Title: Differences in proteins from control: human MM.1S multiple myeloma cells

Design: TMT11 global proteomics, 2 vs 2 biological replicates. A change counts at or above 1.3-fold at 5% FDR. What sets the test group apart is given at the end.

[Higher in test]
* SERPINH1 Serpin H1	3.4×, 2/2 agree
* NIPSNAP3A Protein NipSnap homolog 3A	3×, 2/2 agree
* GOT2 Aspartate aminotransferase, mitochondrial	3×, 2/2 agree
* CORO1B Coronin-1B	2.8×, 2/2 agree
* PTRHD1 Putative peptidyl-tRNA hydrolase PTRHD1	2.4×, 2/2 agree
* TPBG Trophoblast glycoprotein	2.3×, 2/2 agree
* CGN Cingulin	2×, 2/2 agree
* STAP2 Signal-transducing adaptor protein 2	2×, 2/2 agree
* PLOD2 Procollagen-lysine,2-oxoglutarate 5-dioxygenase 2	2×, 2/2 agree
* DTX3L E3 ubiquitin-protein ligase DTX3L	2×, 2/2 agree
* CD109 CD109 antigen	1.9×, 2/2 agree
* PPP1R9A Neurabin-1	1.9×, 2/2 agree
* PPIC Peptidyl-prolyl cis-trans isomerase C	1.9×, 2/2 agree
* C12orf57 Protein C10	1.9×, 2/2 agree
* BLNK B-cell linker protein	1.7×, 2/2 agree
* PCBD1 Pterin-4-alpha-carbinolamine dehydratase	1.6×, 2/2 agree
* ST3GAL6 Type 2 lactosamine alpha-2,3-sialyltransferase	1.6×, 2/2 agree
* PPP1R13L RelA-associated inhibitor	1.6×, 2/2 agree
* SHROOM3 Protein Shroom3	1.6×, 2/2 agree
* GRB7 Growth factor receptor-bound protein 7	1.5×, 2/2 agree
* SH3BP5 SH3 domain-binding protein 5	1.5×, 2/2 agree
* CMBL Carboxymethylenebutenolidase homolog	1.5×, 2/2 agree
* MYO5C Unconventional myosin-Vc	1.5×, 2/2 agree
* APBA2 Amyloid-beta A4 precursor protein-binding family A member 2	1.5×, 2/2 agree
* VCL Vinculin	1.5×, 2/2 agree
* AK1 Adenylate kinase isoenzyme 1	1.5×, 2/2 agree
* SOX2/SOX1 Transcription factor SOX-2	1.5×, 2/2 agree
* TJP2 Tight junction protein 2	1.5×, 2/2 agree
* CTHRC1 Collagen triple helix repeat-containing protein 1	1.5×, 2/2 agree
* PEPD Xaa-Pro dipeptidase	1.5×, 2/2 agree
* PPFIBP1 Liprin-beta-1	1.5×, 2/2 agree
* PTGR2 Prostaglandin reductase 2	1.5×, 2/2 agree
* PARP14 Protein mono-ADP-ribosyltransferase PARP14	1.4×, 2/2 agree
* SHTN1 Shootin-1	1.4×, 2/2 agree
* TCEAL4 Transcription elongation factor A protein-like 4	1.4×, 2/2 agree
* GIPC1 PDZ domain-containing protein GIPC1	1.4×, 2/2 agree
* ATP2B4 Plasma membrane calcium-transporting ATPase 4	1.4×, 2/2 agree
* SLFN11 Schlafen family member 11	1.4×, 2/2 agree
* KYAT1 Kynurenine--oxoglutarate transaminase 1	1.4×, 2/2 agree
* AASS Alpha-aminoadipic semialdehyde synthase, mitochondrial	1.4×, 2/2 agree
* SPR Sepiapterin reductase	1.4×, 2/2 agree
* RIGI Antiviral innate immune response receptor RIG-I	1.4×, 2/2 agree
* TAX1BP3 Tax1-binding protein 3	1.4×, 2/2 agree
* FYTTD1 UAP56-interacting factor	1.4×, 2/2 agree
* TK1 Thymidine kinase, cytosolic	1.4×, 2/2 agree
* TXNRD2 Thioredoxin reductase 2, mitochondrial	1.3×, 2/2 agree
* IQGAP3 Ras GTPase-activating-like protein IQGAP3	1.3×, 2/2 agree
* IL4I1 L-amino-acid oxidase	1.3×, 2/2 agree
* H1-10 Histone H1.10	1.3×, 2/2 agree
* GNB4 Guanine nucleotide-binding protein subunit beta-4	1.3×, 2/2 agree
* PHPT1 14 kDa phosphohistidine phosphatase	1.3×, 2/2 agree
* DCAF6 DDB1- and CUL4-associated factor 6	1.3×, 2/2 agree
* MAP2 Microtubule-associated protein 2	1.3×, 2/2 agree
* ZFP36L2 mRNA decay activator protein ZFP36L2	1.3×, 2/2 agree
* TUFT1 Tuftelin	1.3×, 2/2 agree
* CIT Citron Rho-interacting kinase	1.3×, 2/2 agree
* MYO1B Unconventional myosin-Ib	1.3×, 2/2 agree

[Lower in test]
* IKZF1 DNA-binding protein Ikaros	4.5×, 2/2 agree
* IKZF3 Zinc finger protein Aiolos	3.5×, 2/2 agree
* ZFP91 E3 ubiquitin-protein ligase ZFP91	3.3×, 2/2 agree
* APEH Acylamino-acid-releasing enzyme	2.3×, 2/2 agree
* RAB28 Ras-related protein Rab-28	2.1×, 2/2 agree
* SLC33A1 Acetyl-coenzyme A transporter 1	2.1×, 2/2 agree
* CHCHD10 Coiled-coil-helix-coiled-coil-helix domain-containing protein 10, mitochondrial	2.1×, 2/2 agree
* DTD1 D-aminoacyl-tRNA deacylase 1	2.1×, 2/2 agree
* ETS1 Protein C-ets-1	1.9×, 2/2 agree
* GGH Gamma-glutamyl hydrolase	1.8×, 2/2 agree
* WWP1 NEDD4-like E3 ubiquitin-protein ligase WWP1	1.8×, 2/2 agree
* UBAC2 Ubiquitin-associated domain-containing protein 2	1.7×, 2/2 agree
* ARV1 Protein ARV1	1.7×, 2/2 agree
* TMEM209 Transmembrane protein 209	1.7×, 2/2 agree
* MSMO1 Methylsterol monooxygenase 1	1.7×, 2/2 agree
* YIPF5 Protein YIPF5	1.7×, 2/2 agree
* ARL8B ADP-ribosylation factor-like protein 8B	1.7×, 2/2 agree
* BAK1 Bcl-2 homologous antagonist/killer	1.7×, 2/2 agree
* CCL3/CCL3L1 C-C motif chemokine 3	1.7×, 2/2 agree
* EVC2 Limbin	1.7×, 2/2 agree
* TMED9 Transmembrane emp24 domain-containing protein 9	1.6×, 2/2 agree
* CD63 CD63 antigen	1.6×, 2/2 agree
* VDAC1 Non-selective voltage-gated ion channel VDAC1	1.6×, 2/2 agree
* HM13 Signal peptide peptidase	1.6×, 2/2 agree
* BRI3BP BRI3-binding protein	1.6×, 2/2 agree
* VDAC2 Non-selective voltage-gated ion channel VDAC2	1.6×, 2/2 agree
* ATP1B3 Sodium/potassium-transporting ATPase subunit beta-3	1.6×, 2/2 agree
* THAP4 Peroxynitrite isomerase THAP4	1.6×, 2/2 agree
* CYCS Cytochrome c	1.5×, 2/2 agree
* MMGT1 ER membrane protein complex subunit 5	1.5×, 2/2 agree
* GPX3 Glutathione peroxidase 3	1.5×, 2/2 agree
* SIX1/SIX2 Homeobox protein SIX1	1.5×, 2/2 agree
* CKS1B Cyclin-dependent kinases regulatory subunit 1	1.5×, 2/2 agree
* TMEM184B Transmembrane protein 184B	1.5×, 2/2 agree
* SEMA4A Semaphorin-4A	1.5×, 2/2 agree
* SYNE3 Nesprin-3	1.5×, 2/2 agree
* ELOVL4 Very long chain fatty acid elongase 4	1.5×, 2/2 agree
* UNC93B1 Protein unc-93 homolog B1	1.5×, 2/2 agree
* ITGA8 Integrin alpha-8	1.5×, 2/2 agree
* VDAC3 Non-selective voltage-gated ion channel VDAC3	1.5×, 2/2 agree
* RAP1B/RAP1BL Ras-related protein Rap-1b	1.5×, 2/2 agree
* S100A11 Protein S100-A11	1.5×, 2/2 agree
* NUAK1 NUAK family SNF1-like kinase 1	1.5×, 2/2 agree
* SLC5A6 Sodium-dependent multivitamin transporter	1.4×, 2/2 agree
* NAV1 Neuron navigator 1	1.4×, 2/2 agree
* CAV1 Caveolin-1	1.4×, 2/2 agree
* ERGIC3 Endoplasmic reticulum-Golgi intermediate compartment protein 3	1.4×, 2/2 agree
* H3BN98 40S ribosomal protein S15a	1.4×, 2/2 agree
* IRF4 Interferon regulatory factor 4	1.4×, 2/2 agree
* CHST12 Carbohydrate sulfotransferase 12	1.4×, 2/2 agree
* CTSS Cathepsin S	1.4×, 2/2 agree
* FAT1 Protocadherin Fat 1	1.4×, 2/2 agree
* REEP5 Receptor expression-enhancing protein 5	1.4×, 2/2 agree
* ITGAL Integrin alpha-L	1.4×, 2/2 agree
* PDE6D Retinal rod rhodopsin-sensitive cGMP 3',5'-cyclic phosphodiesterase subunit delta	1.4×, 2/2 agree
* ASAH1 Acid ceramidase	1.4×, 2/2 agree
* NEMP1 Nuclear envelope integral membrane protein 1	1.4×, 2/2 agree
* SCD Stearoyl-CoA desaturase	1.4×, 2/2 agree
* SURF4 Surfeit locus protein 4	1.4×, 2/2 agree
* APMAP Adipocyte plasma membrane-associated protein	1.4×, 2/2 agree
* VRK2 Serine/threonine-protein kinase VRK2	1.4×, 2/2 agree
* TOMM40 Mitochondrial import receptor subunit TOM40 homolog	1.4×, 2/2 agree
* ENO2 Gamma-enolase	1.4×, 2/2 agree
* TGOLN2 Trans-Golgi network integral membrane protein 2	1.4×, 2/2 agree
* ERGIC1 Endoplasmic reticulum-Golgi intermediate compartment protein 1	1.4×, 2/2 agree
* SPCS1 Signal peptidase complex subunit 1	1.3×, 2/2 agree
* NDUFA11 NADH dehydrogenase [ubiquinone] 1 alpha subcomplex subunit 11	1.3×, 2/2 agree
* ZBTB38 Zinc finger and BTB domain-containing protein 38	1.3×, 2/2 agree
* DNAJC5 DnaJ homolog subfamily C member 5	1.3×, 2/2 agree
* TFRC Transferrin receptor protein 1	1.3×, 2/2 agree
* GUSB Beta-glucuronidase	1.3×, 2/2 agree

What differed: pomalidomide (24 h) vs DMSO. MM.1S multiple myeloma cells were treated with 10 µM pomalidomide or solvent for 24 hours. Pomalidomide is an immunomodulatory drug that binds the E3 ubiquitin ligase substrate receptor cereblon and induces degradation of selected proteins, notably the lymphoid transcription factors Ikaros (IKZF1) and Aiolos (IKZF3), on which myeloma cells depend.

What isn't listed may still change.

The most reduced proteins are IKZF1, IKZF3 and ZFP91, all established cereblon neo-substrates degraded by this drug class. ETS1, a transcription factor, is also lower. Among the increases are collagen-processing and extracellular matrix-related proteins (SERPINH1, PLOD2, PPIC, CTHRC1) and junction proteins (cingulin, TJP2).